## Xenopus laevis med22 (Mediator of RNA polymerase II transcription subunit 22)

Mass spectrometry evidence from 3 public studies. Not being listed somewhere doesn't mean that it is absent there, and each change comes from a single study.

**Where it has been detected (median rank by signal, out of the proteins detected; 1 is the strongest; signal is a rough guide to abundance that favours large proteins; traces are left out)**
oocytes — rank 3400 of 5100 (1 study)

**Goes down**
Polk depletion vs mock depletion, on UV-C treated sperm chromatin [chromatin-bound proteins from sperm chromatin incubated in Xenopus laevis egg extract]: 2.5x (n=4)

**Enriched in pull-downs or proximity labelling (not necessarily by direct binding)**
SCAI-N antibody pull-down vs control IgG [antibody pull-downs from Xenopus laevis egg extract]: 3.2x (n=4)
SCAI-C antibody pull-down vs control IgG [antibody pull-downs from Xenopus laevis egg extract]: 12x (n=4)